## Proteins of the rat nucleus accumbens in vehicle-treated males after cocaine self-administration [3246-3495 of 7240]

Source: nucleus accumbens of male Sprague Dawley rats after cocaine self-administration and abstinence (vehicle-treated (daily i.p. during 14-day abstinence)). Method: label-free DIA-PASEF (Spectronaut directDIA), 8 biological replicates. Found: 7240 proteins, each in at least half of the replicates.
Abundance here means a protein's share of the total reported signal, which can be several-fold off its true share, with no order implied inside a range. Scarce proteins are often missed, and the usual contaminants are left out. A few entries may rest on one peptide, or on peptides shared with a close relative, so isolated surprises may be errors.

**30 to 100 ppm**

- A1bg
- AABR07009572.1
- Abcd3
- Abhd16a
- Acaa1a
- Acbd5
- Acsl5
- Actl6a
- Actl6b
- Ada
- Adamts10
- Adgra1
- Adgrb3
- Adora2a
- Agfg1
- Agl
- Aida
- Ankrd13d
- Api5
- Arf3
- Arf4
- Arfip1
- Arfip2
- Arg2
- Arl1
- Arsb
- Arvcf
- Atg4b
- Atp1a4
- Babam1
- Bag2
- Bcar1
- Bckdhb
- Bcr
- Bin3
- Brk1
- Bsdc1
- C1ql3
- C5
- C8h11orf54
- Cacna1b
- Camsap3
- Ccdc47
- Ccdc50
- Cdk14
- Cdk17
- Chid1
- Chmp6
- Chp1
- Ckap4
- Clcc1
- Cmc1
- Cnnm1
- Cnot1
- Coa3
- Coa6
- Col1a2
- Commd9
- Cops7b
- Copz1
- Coq4
- Coq9
- Cpeb2
- Cplx3
- Crtc1
- Cspg4
- Ctss
- Dhx29
- Dpm1
- Eif3h
- Eif4a3
- Elavl3
- Elp2
- Elp5
- ENSRNOG00000062500
- Epb41l5
- Eps15
- Eri3
- Evl
- Fam131b
- Fam169a
- Fam171b
- Fam185a
- Fat3
- Fbxo21
- Fdx2
- Fech
- Fgg
- Fhip2a
- Fibp
- Flad1
- Fntb
- Galk2
- Galnt2
- Gapdhl2
- Gns
- Gpc1
- Grhpr
- Grid1
- Gripap1
- Gucy1a2
- Habp4
- Hcn2
- Hid1
- Ipcef1
- Ipo9
- Isca1
- Isca2
- Isoc1
- Jph3
- Kifap3
- Krt18
- Ksr1
- Lman2
- Lmbrd2
- Lrrc4b
- Lrrc8c
- Lrrn1
- Lrrtm3
- Lsm12
- Lss
- Macrod2
- Maea
- Mark1
- Mavs
- Mcoln3
- Me1
- Mettl13
- Mfsd6
- Mindy2
- Mlc1
- Mrps25
- Mrtfb
- Mtr
- Nadk2
- Naga
- Nbas
- Ncoa7
- Ncor1
- Ndufaf3
- Ndufaf4
- Nherf2
- Nmt2
- Noct
- Nrdc
- Nt5c2
- Nucb2
- Osbp2
- Osgep
- Ostc
- P20759 (Ig gamma-1 chain C region)
- P33monox
- Pdp1
- Pelo
- Penk
- Pip5k1a
- Pitpnc1
- Pitpnm3
- Plxna2
- Podxl
- Ppp2r5a
- Prkra
- Prodh
- Prune1
- Ptcd3
- Pwwp3a
- Pycr2
- Rab11fip2
- Rab22a
- Rabep2
- Ranbp6
- Rbm26
- Rbp1
- Rbx1
- Rmdn1
- Rnf121
- Rnf126
- Rnf214
- Ro60
- Rpa1
- Rps24
- Rras2
- S100a1
- Sar1a
- Scn1b
- Scn3b
- Sdr39u1
- Selenoi
- Selenot
- Sema4f
- Sez6
- Shisa9
- Sidt1
- Skic3
- Slc10a4
- Slc14a1
- Slc24a2
- Slc25a13
- Slc25a18
- Slc25a23
- Slc25a42
- Slc33a1
- Smarce1
- Smim12
- Sord
- Spcs1
- Srpk1
- Srrm1
- Srsf5
- Ssr1
- Ssr3
- Stau2
- Steap3
- Stmn3
- Stx16
- Sun2
- Svop
- Tacc1
- Taok2
- Tbc1d5
- Tbcc
- Tdp2
- Tenm3
- Tjp2
- Tmed9
- Tmem14c
- Tom1
- Tra2a
- Trappc5
- Trim3
- Tsc22d1
- Txndc5
- Txndc9
- Ube2e2
- Ube2h
- Ubl7
- Uck1
- Unc5c
- Usp30
- Vgf
- Vkorc1l1
- Vps18
- Vps25
- Vps33b
- Vps4b
- Vps50
- Wnk1
- Xkr4
- Xrn1
- Zfyve1